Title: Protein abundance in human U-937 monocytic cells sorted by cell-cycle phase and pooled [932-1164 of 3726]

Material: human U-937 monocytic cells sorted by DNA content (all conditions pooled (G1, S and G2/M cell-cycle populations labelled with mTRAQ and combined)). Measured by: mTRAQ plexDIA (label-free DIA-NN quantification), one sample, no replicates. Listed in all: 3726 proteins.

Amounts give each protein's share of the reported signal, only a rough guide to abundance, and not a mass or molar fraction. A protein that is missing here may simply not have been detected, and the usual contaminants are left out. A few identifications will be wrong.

NPC2 – NPC intracellular cholesterol transporter 2 [P61916]  190 ppm
SF3B3 – Splicing factor 3B subunit 3 [Q15393]  190 ppm
EIF2B3 – Translation initiation factor eIF2B subunit gamma [Q9NR50]  190 ppm
DRG1 – Developmentally-regulated GTP-binding protein 1 [Q9Y295]  190 ppm
PSPC1 – Paraspeckle component 1 [Q8WXF1]  190 ppm
DNAJB11 – DnaJ homolog subfamily B member 11 [Q9UBS4]  190 ppm
WTAP – Pre-mRNA-splicing regulator WTAP [Q15007]  190 ppm
NT5C3A – Cytosolic 5'-nucleotidase 3A [Q9H0P0]  190 ppm
NAP1L4 – Nucleosome assembly protein 1-like 4 [Q99733]  190 ppm
SEC63 – Translocation protein SEC63 homolog [Q9UGP8]  180 ppm
SEC22B – Vesicle-trafficking protein SEC22b [O75396]  180 ppm
BOP1 – Ribosome biogenesis protein BOP1 [Q14137]  180 ppm
ARHGAP35 – Rho GTPase-activating protein 35 [Q9NRY4]  180 ppm
ZYX – Zyxin [Q15942]  180 ppm
H1-2 – Histone H1.2 [P16403]  180 ppm
LMAN1 – Protein ERGIC-53 [P49257]  180 ppm
CPSF6 – Cleavage and polyadenylation specificity factor subunit 6 [Q16630]  180 ppm
MARS1 – Methionine--tRNA ligase, cytoplasmic [P56192]  180 ppm
SRSF7 – Serine/arginine-rich splicing factor 7 [Q16629]  180 ppm
SPAG9 – C-Jun-amino-terminal kinase-interacting protein 4 [O60271]  180 ppm
DDX18 – ATP-dependent RNA helicase DDX18 [Q9NVP1]  180 ppm
RAC1 – Ras-related C3 botulinum toxin substrate 1 [P63000]  180 ppm
XPO5 – Exportin-5 [Q9HAV4]  180 ppm
HNRNPUL1 – Heterogeneous nuclear ribonucleoprotein U-like protein 1 [Q9BUJ2]  180 ppm
RFLNB – Refilin-B [Q8N5W9]  180 ppm
PSMB6 – Proteasome subunit beta type-6 [P28072]  180 ppm
SRRT – Serrate RNA effector molecule homolog [Q9BXP5]  180 ppm
NOP58 – Nucleolar protein 58 [Q9Y2X3]  180 ppm
MRPL9 – Large ribosomal subunit protein bL9m [Q9BYD2]  180 ppm
MSH6 – DNA mismatch repair protein Msh6 [P52701]  180 ppm
NAA25 – N-alpha-acetyltransferase 25, NatB auxiliary subunit [Q14CX7]  180 ppm
KIF22 – Kinesin-like protein KIF22 [Q14807]  180 ppm
TYMS – Thymidylate synthase [P04818]  180 ppm
CKAP5 – Cytoskeleton-associated protein 5 [Q14008]  180 ppm
CSNK2B – Casein kinase II subunit beta [P67870]  180 ppm
ACO2 – Aconitate hydratase, mitochondrial [Q99798]  180 ppm
PRPF6 – Pre-mRNA-processing factor 6 [O94906]  180 ppm
MACF1 – Microtubule-actin cross-linking factor 1, isoforms 1/2/3/4/5 [Q9UPN3]  180 ppm
GLOD4 – Glyoxalase domain-containing protein 4 [Q9HC38]  180 ppm
UPF1 – Regulator of nonsense transcripts 1 [Q92900]  180 ppm
RPL37A – Large ribosomal subunit protein eL43 [P61513]  180 ppm
SUCLG1 – Succinate--CoA ligase [ADP/GDP-forming] subunit alpha, mitochondrial [P53597]  180 ppm
SF3A3 – Splicing factor 3A subunit 3 [Q12874]  180 ppm
NMT1 – Glycylpeptide N-tetradecanoyltransferase 1 [P30419]  180 ppm
GYG1 – Glycogenin-1 [P46976]  180 ppm
NRBP1 – Nuclear receptor-binding protein [Q9UHY1]  180 ppm
PSMC1 – 26S proteasome regulatory subunit 4 [P62191]  180 ppm
DDX6 – Probable ATP-dependent RNA helicase DDX6 [P26196]  180 ppm
ATP6V1A – V-type proton ATPase catalytic subunit A [P38606]  180 ppm
CORO1C – Coronin-1C [Q9ULV4]  180 ppm
RBM14 – RNA-binding protein 14 [Q96PK6]  180 ppm
PSMD12 – 26S proteasome non-ATPase regulatory subunit 12 [O00232]  180 ppm
EBNA1BP2 – Probable rRNA-processing protein EBP2 [Q99848]  180 ppm
KIF2A – Kinesin-like protein KIF2A [O00139]  180 ppm
SORD – Sorbitol dehydrogenase [Q00796]  170 ppm
RPAP3 – RNA polymerase II-associated protein 3 [Q9H6T3]  170 ppm
VBP1 – Prefoldin subunit 3 [P61758]  170 ppm
PUS7 – Pseudouridylate synthase 7 homolog [Q96PZ0]  170 ppm
RPS18 – Small ribosomal subunit protein uS13 [P62269]  170 ppm
PSMD6 – 26S proteasome non-ATPase regulatory subunit 6 [Q15008]  170 ppm
SIRPA – Tyrosine-protein phosphatase non-receptor type substrate 1 [P78324]  170 ppm
NPLOC4 – Nuclear protein localization protein 4 homolog [Q8TAT6]  170 ppm
PALM2AKAP2 – PALM2-AKAP2 fusion protein [Q9Y2D5]  170 ppm
CDC5L – Cell division cycle 5-like protein [Q99459]  170 ppm
NOP56 – Nucleolar protein 56 [O00567]  170 ppm
EMD – Emerin [P50402]  170 ppm
ABCE1 – ATP-binding cassette sub-family E member 1 [P61221]  170 ppm
LSM3 – U6 snRNA-associated Sm-like protein LSm3 [P62310]  170 ppm
EIF3D – Eukaryotic translation initiation factor 3 subunit D [O15371]  170 ppm
ACAP1 – Arf-GAP with coiled-coil, ANK repeat and PH domain-containing protein 1 [Q15027]  170 ppm
XPNPEP1 – Xaa-Pro aminopeptidase 1 [Q9NQW7]  170 ppm
HAT1 – Histone acetyltransferase type B catalytic subunit [O14929]  170 ppm
DIAPH1 – Protein diaphanous homolog 1 [O60610]  170 ppm
ATP6AP1 – V-type proton ATPase subunit S1 [Q15904]  170 ppm
PUF60 – Poly(U)-binding-splicing factor PUF60 [Q9UHX1]  170 ppm
GFM1 – Elongation factor G, mitochondrial [Q96RP9]  170 ppm
PCNP – PEST proteolytic signal-containing nuclear protein [Q8WW12]  170 ppm
DPP3 – Dipeptidyl peptidase 3 [Q9NY33]  170 ppm
RPL38 – Large ribosomal subunit protein eL38 [P63173]  170 ppm
ABCF1 – ATP-binding cassette sub-family F member 1 [Q8NE71]  170 ppm
AASDHPPT – L-aminoadipate-semialdehyde dehydrogenase-phosphopantetheinyl transferase [Q9NRN7]  170 ppm
ALDH4A1 – Delta-1-pyrroline-5-carboxylate dehydrogenase, mitochondrial [P30038]  170 ppm
CSE1L – Exportin-2 [P55060]  170 ppm
LARP1 – La-related protein 1 [Q6PKG0]  170 ppm
AK6 – Adenylate kinase isoenzyme 6 [Q9Y3D8]  170 ppm
RAP1GDS1 – Rap1 GTPase-GDP dissociation stimulator 1 [P52306]  170 ppm
CBR1 – Carbonyl reductase [NADPH] 1 [P16152]  170 ppm
STOML2 – Stomatin-like protein 2, mitochondrial [Q9UJZ1]  170 ppm
HERC2 – E3 ubiquitin-protein ligase HERC2 [O95714]  170 ppm
TMA7 – Translation machinery-associated protein 7 [Q9Y2S6]  170 ppm
EIF3I – Eukaryotic translation initiation factor 3 subunit I [Q13347]  170 ppm
NENF – Neudesin [Q9UMX5]  170 ppm
VDAC1 – Non-selective voltage-gated ion channel VDAC1 [P21796]  160 ppm
PRMT5 – Protein arginine N-methyltransferase 5 [O14744]  160 ppm
MRPL12 – Large ribosomal subunit protein bL12m [P52815]  160 ppm
CD47 – Leukocyte surface antigen CD47 [Q08722]  160 ppm
PPIG – Peptidyl-prolyl cis-trans isomerase G [Q13427]  160 ppm
EIF4EBP1 – Eukaryotic translation initiation factor 4E-binding protein 1 [Q13541]  160 ppm
SUGT1 – Protein SGT1 homolog [Q9Y2Z0]  160 ppm
KPNA3 – Importin subunit alpha-4 [O00505]  160 ppm
KIF15 – Kinesin-like protein KIF15 [Q9NS87]  160 ppm
PRRC1 – Protein PRRC1 [Q96M27]  160 ppm
SAE1 – SUMO-activating enzyme subunit 1 [Q9UBE0]  160 ppm
EFHD2 – EF-hand domain-containing protein D2 [Q96C19]  160 ppm
DNM2 – Dynamin-2 [P50570]  160 ppm
MAT2A – S-adenosylmethionine synthase isoform type-2 [P31153]  160 ppm
HOMER3 – Homer protein homolog 3 [Q9NSC5]  160 ppm
MRPL16 – Large ribosomal subunit protein uL16m [Q9NX20]  160 ppm
CAD – Multifunctional protein CAD [P27708]  160 ppm
APMAP – Adipocyte plasma membrane-associated protein [Q9HDC9]  160 ppm
ELMO1 – Engulfment and cell motility protein 1 [Q92556]  160 ppm
RTF1 – RNA polymerase-associated protein RTF1 homolog [Q92541]  160 ppm
IGF2BP3 – Insulin-like growth factor 2 mRNA-binding protein 3 [O00425]  160 ppm
GNA13 – Guanine nucleotide-binding protein subunit alpha-13 [Q14344]  160 ppm
PDCD11 – Protein RRP5 homolog [Q14690]  160 ppm
TTN – Titin [Q8WZ42]  160 ppm
CKAP2 – Cytoskeleton-associated protein 2 [Q8WWK9]  160 ppm
TPR – Nucleoprotein TPR [P12270]  160 ppm
BYSL – Bystin [Q13895]  160 ppm
PSMD14 – 26S proteasome non-ATPase regulatory subunit 14 [O00487]  160 ppm
IRF2BP2 – Interferon regulatory factor 2-binding protein 2 [Q7Z5L9]  160 ppm
AKR7A2 – Aflatoxin B1 aldehyde reductase member 2 [O43488]  160 ppm
MYBBP1A – Myb-binding protein 1A [Q9BQG0]  160 ppm
CPNE3 – Copine-3 [O75131]  160 ppm
DNPH1 – 5-hydroxymethyl-dUMP N-hydrolase [O43598]  160 ppm
G3BP2 – Ras GTPase-activating protein-binding protein 2 [Q9UN86]  160 ppm
GON7 – EKC/KEOPS complex subunit GON7 [Q9BXV9]  160 ppm
LSM8 – U6 snRNA-associated Sm-like protein LSm8 [O95777]  160 ppm
PABPN1 – Polyadenylate-binding protein 2 [Q86U42]  160 ppm
LBR – Delta(14)-sterol reductase LBR [Q14739]  160 ppm
CLUH – Clustered mitochondria protein homolog [O75153]  160 ppm
ACTR1A – Alpha-centractin [P61163]  160 ppm
EDF1 – Endothelial differentiation-related factor 1 [O60869]  160 ppm
PPA2 – Inorganic pyrophosphatase 2, mitochondrial [Q9H2U2]  160 ppm
GNB1 – Guanine nucleotide-binding protein G(I)/G(S)/G(T) subunit beta-1 [P62873]  160 ppm
CHD4 – Chromodomain-helicase-DNA-binding protein 4 [Q14839]  160 ppm
GRB2 – Growth factor receptor-bound protein 2 [P62993]  160 ppm
DDX46 – Probable ATP-dependent RNA helicase DDX46 [Q7L014]  160 ppm
PFAS – Phosphoribosylformylglycinamidine synthase [O15067]  160 ppm
MAPK1 – Mitogen-activated protein kinase 1 [P28482]  160 ppm
TST – Thiosulfate sulfurtransferase [Q16762]  160 ppm
ABHD10 – Palmitoyl-protein thioesterase ABHD10, mitochondrial [Q9NUJ1]  160 ppm
SH3GL1 – Endophilin-A2 [Q99961]  160 ppm
MKNK1 – MAP kinase-interacting serine/threonine-protein kinase 1 [Q9BUB5]  160 ppm
PHB2 – Prohibitin-2 [Q99623]  160 ppm
PBK – Lymphokine-activated killer T-cell-originated protein kinase [Q96KB5]  160 ppm
PDK1 – [Pyruvate dehydrogenase (acetyl-transferring)] kinase isozyme 1, mitochondrial [Q15118]  160 ppm
OAT – Ornithine aminotransferase, mitochondrial [P04181]  160 ppm
TPM1 – Tropomyosin alpha-1 chain [P09493]  150 ppm
HUWE1 – E3 ubiquitin-protein ligase HUWE1 [Q7Z6Z7]  150 ppm
PCM1 – Pericentriolar material 1 protein [Q15154]  150 ppm
PFKL – ATP-dependent 6-phosphofructokinase, liver type [P17858]  150 ppm
CNP – 2',3'-cyclic-nucleotide 3'-phosphodiesterase [P09543]  150 ppm
HSD17B4 – Peroxisomal multifunctional enzyme type 2 [P51659]  150 ppm
API5 – Apoptosis inhibitor 5 [Q9BZZ5]  150 ppm
FAM136A – Protein FAM136A [Q96C01]  150 ppm
HEATR1 – HEAT repeat-containing protein 1 [Q9H583]  150 ppm
FTSJ3 – pre-rRNA 2'-O-ribose RNA methyltransferase FTSJ3 [Q8IY81]  150 ppm
EIF3E – Eukaryotic translation initiation factor 3 subunit E [P60228]  150 ppm
PSMF1 – Proteasome inhibitor PI31 subunit [Q92530]  150 ppm
RPRD1B – Regulation of nuclear pre-mRNA domain-containing protein 1B [Q9NQG5]  150 ppm
USP7 – Ubiquitin carboxyl-terminal hydrolase 7 [Q93009]  150 ppm
PSMD3 – 26S proteasome non-ATPase regulatory subunit 3 [O43242]  150 ppm
ETHE1 – Persulfide dioxygenase ETHE1, mitochondrial [O95571]  150 ppm
NAMPT – Nicotinamide phosphoribosyltransferase [P43490]  150 ppm
SNRNP40 – U5 small nuclear ribonucleoprotein 40 kDa protein [Q96DI7]  150 ppm
AHSA1 – Activator of 90 kDa heat shock protein ATPase homolog 1 [O95433]  150 ppm
DDB1 – DNA damage-binding protein 1 [Q16531]  150 ppm
ATP6V1F – V-type proton ATPase subunit F [Q16864]  150 ppm
IMMT – MICOS complex subunit MIC60 [Q16891]  150 ppm
GLB1 – Beta-galactosidase [P16278]  150 ppm
SRRM1 – Serine/arginine repetitive matrix protein 1 [Q8IYB3]  150 ppm
ACADM – Medium-chain specific acyl-CoA dehydrogenase, mitochondrial [P11310]  150 ppm
TCEA1 – Transcription elongation factor A protein 1 [P23193]  150 ppm
COMT – Catechol O-methyltransferase [P21964]  150 ppm
CORO7 – Coronin-7 [P57737]  150 ppm
TOP2B – DNA topoisomerase 2-beta [Q02880]  150 ppm
FAM107B – Protein FAM107B [Q9H098]  150 ppm
PRMT1 – Protein arginine N-methyltransferase 1 [Q99873]  150 ppm
GLA – Alpha-galactosidase A [P06280]  150 ppm
RPL7L1 – Ribosomal protein uL30-like [Q6DKI1]  150 ppm
ELOC – Elongin-C [Q15369]  150 ppm
DNAJA1 – DnaJ homolog subfamily A member 1 [P31689]  150 ppm
ARHGAP1 – Rho GTPase-activating protein 1 [Q07960]  150 ppm
DNAJC9 – DnaJ homolog subfamily C member 9 [Q8WXX5]  150 ppm
DOCK2 – Dedicator of cytokinesis protein 2 [Q92608]  150 ppm
BAG2 – BAG family molecular chaperone regulator 2 [O95816]  150 ppm
ATP1B3 – Sodium/potassium-transporting ATPase subunit beta-3 [P54709]  150 ppm
OR2T1 – Olfactory receptor 2T1 [O43869]  150 ppm
CSTF3 – Cleavage stimulation factor subunit 3 [Q12996]  150 ppm
SNRPB/SNRPN – Small nuclear ribonucleoprotein-associated proteins B and B' [P14678]  150 ppm
TNPO1 – Transportin-1 [Q92973]  150 ppm
DLGAP5 – Disks large-associated protein 5 [Q15398]  150 ppm
ABHD14B – Putative protein-lysine deacylase ABHD14B [Q96IU4]  140 ppm
GNAI2 – Guanine nucleotide-binding protein G(i) subunit alpha-2 [P04899]  140 ppm
UQCRC1 – Cytochrome b-c1 complex subunit 1, mitochondrial [P31930]  140 ppm
GCLC – Glutamate--cysteine ligase catalytic subunit [P48506]  140 ppm
ACTA2/ACTG2/ACTC1 – Actin, aortic smooth muscle [P62736]  140 ppm
SLC16A1 – Monocarboxylate transporter 1 [P53985]  140 ppm
CCNB1 – G2/mitotic-specific cyclin-B1 [P14635]  140 ppm
DYNLL2 – Dynein light chain 2, cytoplasmic [Q96FJ2]  140 ppm
MYO18A – Unconventional myosin-XVIIIa [Q92614]  140 ppm
BCCIP – BRCA2 and CDKN1A-interacting protein [Q9P287]  140 ppm
SON – Protein SON [P18583]  140 ppm
CPPED1 – Serine/threonine-protein phosphatase CPPED1 [Q9BRF8]  140 ppm
BRIX1 – Ribosome biogenesis protein BRX1 homolog [Q8TDN6]  140 ppm
CLTB – Clathrin light chain B [P09497]  140 ppm
METAP2 – Methionine aminopeptidase 2 [P50579]  140 ppm
RNPEP – Aminopeptidase B [Q9H4A4]  140 ppm
ARHGEF1 – Rho guanine nucleotide exchange factor 1 [Q92888]  140 ppm
GFUS – GDP-L-fucose synthase [Q13630]  140 ppm
ATP5MF – ATP synthase F(0) complex subunit f, mitochondrial [P56134]  140 ppm
CHCHD2 – Coiled-coil-helix-coiled-coil-helix domain-containing protein 2 [Q9Y6H1]  140 ppm
ARL8B – ADP-ribosylation factor-like protein 8B [Q9NVJ2]  140 ppm
TIMM8A – Mitochondrial import inner membrane translocase subunit Tim8 A [O60220]  140 ppm
CPOX – Oxygen-dependent coproporphyrinogen-III oxidase, mitochondrial [P36551]  140 ppm
NUMA1 – Nuclear mitotic apparatus protein 1 [Q14980]  140 ppm
CHMP4B – Charged multivesicular body protein 4b [Q9H444]  140 ppm
IDH3B – Isocitrate dehydrogenase [NAD] subunit beta, mitochondrial [O43837]  140 ppm
ARF3/ARF1 – ADP-ribosylation factor 3 [P61204]  140 ppm
DDI2 – Protein DDI1 homolog 2 [Q5TDH0]  140 ppm
LRSAM1 – E3 ubiquitin-protein ligase LRSAM1 [Q6UWE0]  140 ppm
CCAR2 – Cell cycle and apoptosis regulator protein 2 [Q8N163]  140 ppm
SRP54 – Signal recognition particle subunit SRP54 [P61011]  140 ppm
DNAJC17 – DnaJ homolog subfamily C member 17 [Q9NVM6]  140 ppm
RAB2A – Ras-related protein Rab-2A [P61019]  140 ppm
PRIM1 – DNA primase small subunit [P49642]  140 ppm
PAIP2 – Polyadenylate-binding protein-interacting protein 2 [Q9BPZ3]  140 ppm
ATOX1 – Copper transport protein ATOX1 [O00244]  140 ppm
PLK1 – Serine/threonine-protein kinase PLK1 [P53350]  140 ppm
COPS8 – COP9 signalosome complex subunit 8 [Q99627]  140 ppm
TRMT10C – tRNA methyltransferase 10 homolog C [Q7L0Y3]  140 ppm
COX6C – Cytochrome c oxidase subunit 6C [P09669]  140 ppm